## Ntm Neurotrimin in Rattus norvegicus

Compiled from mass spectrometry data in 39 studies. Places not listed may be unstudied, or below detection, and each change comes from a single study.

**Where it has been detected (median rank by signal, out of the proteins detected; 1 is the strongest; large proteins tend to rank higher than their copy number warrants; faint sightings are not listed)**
cerebrospinal fluid | #140 of 480 (1 study)
brain | #410 of 3200 (7 studies, 220 to 850)
frontal cortex | #630 of 5800 (2 studies, 600 to 670)
neocortex | #560 of 3300 (1 study)
hippocampus | #780 of 4400 (9 studies, middle half 500 to 1200)
lateral septum | #760 of 3800 (1 study)
nucleus accumbens | #1100 of 5900 (2 studies, 320 to 2000)
medial prefrontal cortex | #1100 of 4500 (1 study)
cortical neurons | #1400 of 4700 (1 study)
medial amygdala | #1400 of 4500 (1 study)
spinal dorsal horn | #980 of 1700 (1 study)
spinal cord | #1900 of 6200 (3 studies, 1200 to 2600)
visual cortex | #1100 of 1900 (1 study)
neurointermediate lobe of pituitary | #2600 of 7400 (2 studies, 2400 to 2700)
trigeminal ganglion | #2700 of 4800 (1 study)
cerebellum molecular layer | #3100 of 5100 (1 study)

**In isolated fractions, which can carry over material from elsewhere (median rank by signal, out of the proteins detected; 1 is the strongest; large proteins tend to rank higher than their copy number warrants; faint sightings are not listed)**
brain, synaptic vesicles | #150 of 2300 (2 studies, 140 to 160)
frontal cortex, synaptosomes | #400 of 6700 (1 study)
hippocampus, synaptoneurosomes | #340 of 3800 (1 study)
striatum, membranes | #340 of 2400 (1 study)
cortical neurons, cell surface | #200 of 830 (1 study)

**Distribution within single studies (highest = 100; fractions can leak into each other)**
brain 100

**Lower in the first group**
thapsigargin 200 nM (16 h) vs untreated [rat INS-1E insulinoma cells]: 1.9x (n=2)
thapsigargin 200 nM (24 h) vs untreated [rat INS-1E insulinoma cells]: 2.1x (n=2)
3D spheroid culture vs 2D monolayer culture [primary cells from DMBA-induced mammary tumours of female Wistar rats, expanded in culture]: quantified only in 2D monolayer (n=5)

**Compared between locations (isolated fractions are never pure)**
synaptic vesicle fraction vs synaptosome fraction [Rattus norvegicus brain]: 2.4x higher (n=3)
brain vs liver [Rattus norvegicus]: quantified only in brain (n=3)
liver vs brain [Rattus norvegicus]: quantified only in brain (n=8, technical repeats)